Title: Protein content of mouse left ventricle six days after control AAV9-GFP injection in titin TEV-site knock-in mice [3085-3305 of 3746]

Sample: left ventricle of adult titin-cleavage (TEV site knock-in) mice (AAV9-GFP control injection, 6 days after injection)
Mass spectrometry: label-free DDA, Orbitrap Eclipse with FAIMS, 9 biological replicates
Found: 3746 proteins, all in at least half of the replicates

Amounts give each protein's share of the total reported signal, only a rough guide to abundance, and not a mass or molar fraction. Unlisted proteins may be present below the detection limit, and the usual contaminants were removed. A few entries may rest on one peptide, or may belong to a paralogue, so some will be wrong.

3085. Fkbp8 (Peptidyl-prolyl cis-trans isomerase FKBP8) | 0.9 ppm, seen in 7 of 9
3086. Ighv6-6 (Immunoglobulin heavy variable 6-6) | 0.9 ppm, seen in 8 of 9
3087. Traf3ip1 (TRAF3-interacting protein 1) | 0.9 ppm
3088. Ppl (Periplakin) | 0.89 ppm, seen in 6 of 9
3089. Lrrc2 (Leucine-rich repeat-containing protein 2) | 0.89 ppm, seen in 8 of 9
3090. Jak1 (Tyrosine-protein kinase) | 0.89 ppm
3091. Get4 (Golgi to ER traffic protein 4 homolog) | 0.88 ppm, seen in 7 of 9
3092. Ermap (Erythroid membrane-associated protein) | 0.88 ppm
3093. Nans (N-acetylneuraminate-9-phosphate synthase) | 0.88 ppm, seen in 8 of 9
3094. Slc12a1 (Solute carrier family 12 member 1) | 0.88 ppm, seen in 7 of 9
3095. Usp13 (Ubiquitin carboxyl-terminal hydrolase 13) | 0.88 ppm, seen in 7 of 9
3096. Ubc (Polyubiquitin-C) | 0.88 ppm, seen in 5 of 9
3097. Srpk1 (SRSF protein kinase 1) | 0.88 ppm, seen in 8 of 9
3098. C1s1 (Complement C1s-1 subcomponent) | 0.87 ppm, seen in 6 of 9
3099. Srek1 (Splicing regulatory glutamine/lysine-rich protein 1) | 0.87 ppm, seen in 5 of 9
3100. Plcg2 (1-phosphatidylinositol 4,5-bisphosphate phosphodiesterase gamma-2) | 0.87 ppm, seen in 8 of 9
3101. Nudt8 (Mitochondrial coenzyme A diphosphatase NUDT8) | 0.87 ppm
3102. Chm (Rab proteins geranylgeranyltransferase component A 1) | 0.87 ppm, seen in 7 of 9
3103. Ndufaf6 (NADH dehydrogenase (ubiquinone) complex I, assembly factor 6) | 0.87 ppm, seen in 7 of 9
3104. Emc9 (ER membrane protein complex subunit 9) | 0.87 ppm, seen in 8 of 9
3105. Myd88 (Myeloid differentiation primary response protein MyD88) | 0.86 ppm
3106. Golim4 (Golgi integral membrane protein 4) | 0.86 ppm, seen in 6 of 9
3107. Slc35f6 (Solute carrier family 35 member F6) | 0.86 ppm
3108. Epdr1 (Mammalian ependymin-related protein 1) | 0.86 ppm, seen in 5 of 9
3109. Igkv1-117 (Immunoglobulin kappa variable 1-117) | 0.86 ppm, seen in 7 of 9
3110. Smad1 (Mothers against decapentaplegic homolog 1) | 0.86 ppm, seen in 7 of 9
3111. Gtpbp10 (GTP-binding protein 10) | 0.85 ppm, seen in 6 of 9
3112. Heatr5a (HEAT repeat-containing protein 5A) | 0.85 ppm
3113. Ppp1r8 (Nuclear inhibitor of protein phosphatase 1) | 0.85 ppm, seen in 6 of 9
3114. Bche (Cholinesterase) | 0.85 ppm, seen in 5 of 9
3115. Zw10 (Centromere/kinetochore protein zw10 homolog) | 0.85 ppm, seen in 8 of 9
3116. Mical1 ([F-actin]-monooxygenase MICAL1) | 0.85 ppm, seen in 8 of 9
3117. Tmf1 (TATA element modulatory factor) | 0.85 ppm, seen in 8 of 9
3118. Pdgfra (Platelet-derived growth factor receptor alpha) | 0.85 ppm, seen in 8 of 9
3119. Mrpl52 (Large ribosomal subunit protein mL52) | 0.84 ppm, seen in 8 of 9
3120. Nasp (Nuclear autoantigenic sperm protein) | 0.84 ppm, seen in 7 of 9
3121. Lrpap1 (Alpha-2-macroglobulin receptor-associated protein) | 0.84 ppm, seen in 6 of 9
3122. Rftn1 (Raftlin) | 0.84 ppm, seen in 8 of 9
3123. Styxl2 (Serine/threonine/tyrosine-interacting-like protein 2) | 0.84 ppm
3124. Gfpt2 (Glutamine--fructose-6-phosphate aminotransferase [isomerizing] 2) | 0.84 ppm, seen in 7 of 9
3125. Nherf2 (Na(+)/H(+) exchange regulatory cofactor NHE-RF2) | 0.84 ppm, seen in 8 of 9
3126. Masp2 (Mannan-binding lectin serine protease 2) | 0.83 ppm, seen in 7 of 9
3127. Supt5h (Transcription elongation factor SPT5) | 0.83 ppm, seen in 7 of 9
3128. Mkrn2 (E3 ubiquitin-protein ligase makorin-2) | 0.83 ppm, seen in 7 of 9
3129. Sdr16c6 (Short-chain dehydrogenase/reductase family 16C member 6) | 0.83 ppm, seen in 8 of 9
3130. Trim12c (Tripartite motif-containing 12C) | 0.82 ppm
3131. Hdac6 (Protein deacetylase HDAC6) | 0.82 ppm, seen in 6 of 9
3132. Arhgap18 (Rho GTPase-activating protein 18) | 0.82 ppm, seen in 7 of 9
3133. Timm21 (Mitochondrial import inner membrane translocase subunit Tim21) | 0.82 ppm, seen in 8 of 9
3134. Clasp2 (CLIP-associating protein 2) | 0.82 ppm, seen in 7 of 9
3135. Nup98 (Nuclear pore complex protein Nup98-Nup96) | 0.82 ppm
3136. Nabp2 (SOSS complex subunit B1) | 0.81 ppm, seen in 8 of 9
3137. Apbb1ip (Amyloid beta A4 precursor protein-binding family B member 1-interacting protein) | 0.81 ppm, seen in 7 of 9
3138. Cdc123 (Translation initiation factor eIF2 assembly protein) | 0.81 ppm, seen in 7 of 9
3139. Ptpn12 (Tyrosine-protein phosphatase non-receptor type 12) | 0.81 ppm
3140. Dpy30 (Protein dpy-30 homolog) | 0.81 ppm, seen in 7 of 9
3141. Ddx23 (RNA helicase) | 0.81 ppm, seen in 6 of 9
3142. Tmem186 (Transmembrane protein 186) | 0.81 ppm, seen in 6 of 9
3143. Vps13d (Vacuolar protein sorting 13D) | 0.81 ppm
3144. Fryl (FRY-like transcription coactivator) | 0.8 ppm
3145. Commd4 (COMM domain-containing protein 4) | 0.8 ppm, seen in 6 of 9
3146. Mtfmt (Methionyl-tRNA formyltransferase, mitochondrial) | 0.8 ppm, seen in 6 of 9
3147. Rpl7l1 (Large ribosomal subunit protein uL30-like 1) | 0.8 ppm
3148. Tanc1 (Protein TANC1) | 0.8 ppm
3149. Smu1 (WD40 repeat-containing protein SMU1) | 0.8 ppm, seen in 8 of 9
3150. Dcaf11 (DDB1- and CUL4-associated factor 11) | 0.8 ppm
3151. Aldh1l1 (Cytosolic 10-formyltetrahydrofolate dehydrogenase) | 0.8 ppm, seen in 7 of 9
3152. Pgm3 (Phosphoacetylglucosamine mutase) | 0.8 ppm, seen in 6 of 9
3153. Agfg2 (Arf-GAP domain and FG repeat-containing protein 2) | 0.79 ppm, seen in 6 of 9
3154. Gbp5 (Guanylate-binding protein 5) | 0.79 ppm, seen in 7 of 9
3155. Mvb12b (Multivesicular body subunit 12B) | 0.79 ppm
3156. Lcat (Phosphatidylcholine-sterol acyltransferase) | 0.79 ppm, seen in 6 of 9
3157. Cd44 (CD44 antigen) | 0.79 ppm, seen in 5 of 9
3158. Nmnat1 (Nicotinamide/nicotinic acid mononucleotide adenylyltransferase 1) | 0.79 ppm, seen in 8 of 9
3159. Rabl6 (Rab-like protein 6) | 0.79 ppm
3160. Stk38 (Serine/threonine-protein kinase 38) | 0.78 ppm, seen in 5 of 9
3161. Gopc (Golgi-associated PDZ and coiled-coil motif-containing protein) | 0.78 ppm, seen in 7 of 9
3162. Ccdc6 (Coiled-coil domain-containing protein 6) | 0.78 ppm, seen in 7 of 9
3163. Vps52 (Vacuolar protein sorting-associated protein 52 homolog) | 0.78 ppm, seen in 8 of 9
3164. Enpp3 (Ectonucleotide pyrophosphatase/phosphodiesterase family member 3) | 0.78 ppm, seen in 7 of 9
3165. Snrpb (Small nuclear ribonucleoprotein-associated protein B) | 0.78 ppm, seen in 7 of 9
3166. Setbp1 (SET-binding protein) | 0.77 ppm, seen in 7 of 9
3167. Dock7 (Dedicator of cytokinesis protein 7) | 0.77 ppm, seen in 8 of 9
3168. Rps26 (Small ribosomal subunit protein eS26) | 0.77 ppm, seen in 5 of 9
3169. Babam1 (BRISC and BRCA1-A complex member 1) | 0.77 ppm, seen in 6 of 9
3170. Tbc1d24 (TBC1 domain family member 24) | 0.77 ppm, seen in 6 of 9
3171. Eif4g3 (Eukaryotic translation initiation factor 4 gamma 3) | 0.77 ppm, seen in 8 of 9
3172. Ube2g1 (Ubiquitin-conjugating enzyme E2 G1) | 0.77 ppm, seen in 6 of 9
3173. Plod2 (Procollagen-lysine,2-oxoglutarate 5-dioxygenase 2) | 0.77 ppm, seen in 8 of 9
3174. Ogfr (Opioid growth factor receptor) | 0.76 ppm
3175. Cr1l (Complement component receptor 1-like protein) | 0.76 ppm, seen in 8 of 9
3176. Wdr43 (WD repeat-containing protein 43) | 0.76 ppm, seen in 5 of 9
3177. Ddx46 (Probable ATP-dependent RNA helicase DDX46) | 0.76 ppm, seen in 7 of 9
3178. Tubgcp2 (Gamma-tubulin complex component) | 0.76 ppm, seen in 7 of 9
3179. Ptpn6 (Tyrosine-protein phosphatase non-receptor type 6) | 0.76 ppm, seen in 6 of 9
3180. Efemp1 (EGF-containing fibulin-like extracellular matrix protein 1) | 0.75 ppm, seen in 6 of 9
3181. Ncald (Neurocalcin-delta) | 0.75 ppm, seen in 8 of 9
3182. Nck1 (Cytoplasmic protein NCK1) | 0.75 ppm, seen in 7 of 9
3183. Cnot2 (CCR4-NOT transcription complex subunit 2) | 0.75 ppm, seen in 7 of 9
3184. Micall1 (MICAL-like protein 1) | 0.74 ppm, seen in 7 of 9
3185. Erlin1 (Erlin-1) | 0.74 ppm
3186. Tacc1 (Transforming acidic coiled-coil-containing protein 1) | 0.74 ppm
3187. Tia1 (Nucleolysin TIA-1) | 0.74 ppm, seen in 6 of 9
3188. Aaas (Aladin) | 0.74 ppm, seen in 8 of 9
3189. Zyg11b (Protein zyg-11 homolog B) | 0.74 ppm
3190. Rps19 (40S ribosomal protein S19) | 0.74 ppm, seen in 5 of 9
3191. Alg9 (Alpha-1,2-mannosyltransferase ALG9) | 0.74 ppm
3192. Sf3b4 (Splicing factor 3B subunit 4) | 0.74 ppm, seen in 8 of 9
3193. Abhd16a (Phosphatidylserine lipase ABHD16A) | 0.74 ppm, seen in 6 of 9
3194. Ssu72 (RNA polymerase II subunit A C-terminal domain phosphatase SSU72) | 0.74 ppm, seen in 6 of 9
3195. Fhip1a (FHF complex subunit HOOK-interacting protein 1A) | 0.74 ppm, seen in 8 of 9
3196. Cnrip1 (CB1 cannabinoid receptor-interacting protein 1) | 0.74 ppm, seen in 7 of 9
3197. Prpf38a (Pre-mRNA-splicing factor 38A) | 0.74 ppm
3198. Xpo4 (Exportin-4) | 0.73 ppm
3199. Yif1a (Protein YIF1A) | 0.73 ppm, seen in 8 of 9
3200. Gfus (GDP-L-fucose synthase) | 0.73 ppm
3201. Zng1 (Zinc-regulated GTPase metalloprotein activator 1) | 0.73 ppm
3202. Myl6b (Myosin light chain 6B) | 0.73 ppm
3203. Kbtbd11 (Kelch repeat and BTB domain-containing protein 11) | 0.73 ppm, seen in 6 of 9
3204. Rasgrp2 (RAS guanyl-releasing protein 2) | 0.73 ppm, seen in 8 of 9
3205. Slc4a10 (Sodium-driven chloride bicarbonate exchanger) | 0.73 ppm, seen in 5 of 9
3206. Myh13 (Myosin, heavy polypeptide 13, skeletal muscle) | 0.73 ppm, seen in 8 of 9
3207. Pacs2 (Phosphofurin acidic cluster sorting protein 2) | 0.73 ppm, seen in 8 of 9
3208. Slc38a10 (Putative sodium-coupled neutral amino acid transporter 10) | 0.72 ppm, seen in 5 of 9
3209. Dcp1a (mRNA-decapping enzyme 1A) | 0.72 ppm
3210. Pla2g12a (Group XIIA secretory phospholipase A2) | 0.72 ppm, seen in 5 of 9
3211. Vcpip1 (Ubiquitinyl hydrolase 1) | 0.72 ppm
3212. Xrcc5 (X-ray repair cross-complementing protein 5) | 0.72 ppm, seen in 5 of 9
3213. Itm2b (Integral membrane protein 2B) | 0.72 ppm, seen in 8 of 9
3214. Ptpra (Receptor-type tyrosine-protein phosphatase alpha) | 0.72 ppm, seen in 7 of 9
3215. Cc2d1b (Coiled-coil and C2 domain-containing protein 1B) | 0.72 ppm
3216. Slc25a35 (Solute carrier family 25 member 35) | 0.72 ppm
3217. Mttp (Microsomal triglyceride transfer protein large subunit) | 0.71 ppm
3218. Fntb (Protein farnesyltransferase subunit beta) | 0.71 ppm, seen in 5 of 9
3219. Ube2l6 (Ubiquitin/ISG15-conjugating enzyme E2 L6) | 0.71 ppm, seen in 5 of 9
3220. Cavin3 (Caveolae-associated protein 3) | 0.71 ppm, seen in 7 of 9
3221. Kel (Kell blood group glycoprotein homolog) | 0.71 ppm, seen in 6 of 9
3222. Hmgb2 (High mobility group protein B2) | 0.71 ppm, seen in 7 of 9
3223. Paqr9 (Membrane progesterone receptor epsilon) | 0.71 ppm
3224. Erg (Transcriptional regulator ERG) | 0.7 ppm, seen in 8 of 9
3225. Rbm14 (RNA-binding protein 14) | 0.7 ppm, seen in 6 of 9
3226. Mettl15 (12S rRNA N(4)-cytidine methyltransferase METTL15) | 0.7 ppm, seen in 7 of 9
3227. Sec63 (Translocation protein SEC63 homolog) | 0.7 ppm, seen in 6 of 9
3228. Mgrn1 (E3 ubiquitin-protein ligase MGRN1) | 0.7 ppm, seen in 6 of 9
3229. Rae1 (mRNA export factor) | 0.7 ppm, seen in 5 of 9
3230. L1cam (Neural cell adhesion molecule L1) | 0.7 ppm, seen in 5 of 9
3231. Pcbd2 (4a-hydroxytetrahydrobiopterin dehydratase) | 0.69 ppm, seen in 6 of 9
3232. Cnst (Consortin) | 0.69 ppm
3233. Arhgef12 (Rho guanine nucleotide exchange factor 12) | 0.69 ppm, seen in 8 of 9
3234. Sacs (Sacsin) | 0.69 ppm
3235. Atg4b (Cysteine protease) | 0.69 ppm, seen in 8 of 9
3236. Nup85 (Nuclear pore complex protein Nup85) | 0.69 ppm
3237. Lsm6 (U6 snRNA-associated Sm-like protein LSm6) | 0.69 ppm, seen in 7 of 9
3238. Plekha2 (Pleckstrin homology domain-containing family A member 2) | 0.68 ppm
3239. Arih2 (E3 ubiquitin-protein ligase ARIH2) | 0.68 ppm, seen in 6 of 9
3240. Wdr91 (WD repeat-containing protein 91) | 0.68 ppm
3241. Plbd1 (Phospholipase B-like) | 0.68 ppm, seen in 7 of 9
3242. Dnajc10 (DnaJ homolog subfamily C member 10) | 0.68 ppm, seen in 5 of 9
3243. Acsl5 (Long-chain-fatty-acid--CoA ligase 5) | 0.68 ppm, seen in 6 of 9
3244. Plekhm2 (Pleckstrin homology domain-containing family M member 2) | 0.68 ppm, seen in 7 of 9
3245. Lyz2 (Lysozyme C-2) | 0.68 ppm, seen in 5 of 9
3246. Cyp8b1 (7-alpha-hydroxycholest-4-en-3-one 12-alpha-hydroxylase) | 0.68 ppm, seen in 6 of 9
3247. Pum1 (Pumilio homolog 1) | 0.68 ppm, seen in 6 of 9
3248. Gba2 (Non-lysosomal glucosylceramidase) | 0.67 ppm
3249. Gfpt1 (Glutamine--fructose-6-phosphate aminotransferase [isomerizing] 1) | 0.67 ppm, seen in 6 of 9
3250. Drg1 (Developmentally-regulated GTP-binding protein 1) | 0.67 ppm, seen in 7 of 9
3251. Pafah1b3 (Platelet-activating factor acetylhydrolase IB subunit alpha1) | 0.66 ppm, seen in 8 of 9
3252. Mcm4 (DNA replication licensing factor MCM4) | 0.66 ppm, seen in 7 of 9
3253. Pam16 (Mitochondrial import inner membrane translocase subunit TIM16) | 0.66 ppm, seen in 7 of 9
3254. Rbm20 (RNA-binding protein 20) | 0.66 ppm
3255. Ugdh (UDP-glucose 6-dehydrogenase) | 0.65 ppm, seen in 5 of 9
3256. Atp6ap1 (V-type proton ATPase subunit S1) | 0.65 ppm, seen in 5 of 9
3257. Nup188 (Nucleoporin NUP188) | 0.65 ppm, seen in 8 of 9
3258. Tbc1d4 (TBC1 domain family member 4) | 0.65 ppm
3259. Igkv12-41 (Immunoglobulin kappa chain variable 12-41) | 0.65 ppm, seen in 8 of 9
3260. Sap18 (Histone deacetylase complex subunit SAP18) | 0.65 ppm, seen in 5 of 9
3261. Mrps17 (Small ribosomal subunit protein uS17m) | 0.64 ppm
3262. Pls1 (Plastin-1) | 0.64 ppm, seen in 8 of 9
3263. Kcmf1 (E3 ubiquitin-protein ligase KCMF1) | 0.64 ppm
3264. Ccdc43 (Coiled-coil domain-containing protein 43) | 0.64 ppm, seen in 8 of 9
3265. Adipoq (Adiponectin) | 0.64 ppm
3266. Tesk2 (Dual-specificity testis-specific protein kinase 2) | 0.64 ppm, seen in 8 of 9
3267. Slc4a7 (Anion exchange protein) | 0.64 ppm, seen in 6 of 9
3268. Cst3 (Cystatin-C) | 0.64 ppm, seen in 6 of 9
3269. Nelfcd (Negative elongation factor D) | 0.64 ppm
3270. Mpp7 (MAGUK p55 subfamily member 7) | 0.64 ppm, seen in 7 of 9
3271. Trim47 (E3 ubiquitin-protein ligase TRIM47) | 0.64 ppm, seen in 6 of 9
3272. Ighv10-1 (Immunoglobulin heavy variable 10-1) | 0.64 ppm, seen in 6 of 9
3273. Amn1 (Protein AMN1 homolog) | 0.63 ppm, seen in 7 of 9
3274. Wdfy1 (WD repeat and FYVE domain-containing protein 1) | 0.63 ppm, seen in 6 of 9
3275. Exoc6b (Exocyst complex component 6B) | 0.63 ppm
3276. Unc45a (Protein unc-45 homolog A) | 0.63 ppm, seen in 6 of 9
3277. Gapvd1 (GTPase-activating protein and VPS9 domain-containing protein 1) | 0.63 ppm, seen in 8 of 9
3278. Fmnl1 (Formin-like protein 1) | 0.63 ppm
3279. Heatr5b (HEAT repeat-containing protein 5B) | 0.63 ppm
3280. Ik (Protein Red) | 0.63 ppm, seen in 6 of 9
3281. Poglut1 (Protein O-glucosyltransferase 1) | 0.62 ppm
3282. Inpp4b (Phosphatidylinositol-3,4-bisphosphate 4-phosphatase) | 0.62 ppm, seen in 8 of 9
3283. Nsdhl (Sterol-4-alpha-carboxylate 3-dehydrogenase, decarboxylating) | 0.61 ppm
3284. Scfd2 (Sec1 family domain-containing protein 2) | 0.61 ppm
3285. Pcmtd1 (Protein-L-isoaspartate O-methyltransferase domain-containing protein 1) | 0.61 ppm, seen in 5 of 9
3286. Stard7 (StAR-related lipid transfer protein 7, mitochondrial) | 0.61 ppm, seen in 5 of 9
3287. Trappc11 (Trafficking protein particle complex subunit 11) | 0.61 ppm, seen in 8 of 9
3288. Emc10 (ER membrane protein complex subunit 10) | 0.61 ppm, seen in 8 of 9
3289. Ighv5-16 (Immunoglobulin heavy variable 5-16) | 0.6 ppm, seen in 6 of 9
3290. Lrg1 (Leucine-rich HEV glycoprotein) | 0.6 ppm, seen in 7 of 9
3291. Atp6v0a4 (V-type proton ATPase 116 kDa subunit a 4) | 0.6 ppm, seen in 8 of 9
3292. Cyld (Deubiquitinating enzyme CYLD) | 0.6 ppm, seen in 5 of 9
3293. Ablim2 (Actin-binding LIM protein 2) | 0.6 ppm, seen in 5 of 9
3294. Amdhd2 (Amidohydrolase domain-containing protein 2) | 0.6 ppm, seen in 7 of 9
3295. Cdk5rap3 (CDK5 regulatory subunit-associated protein 3) | 0.6 ppm
3296. Rabep1 (Rab GTPase-binding effector protein 1) | 0.6 ppm
3297. Dnaaf5 (Dynein axonemal assembly factor 5) | 0.6 ppm, seen in 6 of 9
3298. Ccnk (Cyclin-K) | 0.59 ppm, seen in 8 of 9
3299. Napg (Gamma-soluble NSF attachment protein) | 0.59 ppm
3300. Pip4k2a (Phosphatidylinositol 5-phosphate 4-kinase type-2 alpha) | 0.59 ppm, seen in 5 of 9
3301. Ubfd1 (Ubiquitin domain-containing protein UBFD1) | 0.59 ppm, seen in 8 of 9
3302. Q5EBG8 (Uncharacterized protein C1orf50 homolog) | 0.59 ppm
3303. Rabgef1 (Rab5 GDP/GTP exchange factor) | 0.59 ppm, seen in 8 of 9
3304. Rtl3 (Retrotransposon Gag-like protein 3) | 0.58 ppm, seen in 6 of 9
3305. Unc119b (Protein unc-119 homolog B) | 0.58 ppm, seen in 8 of 9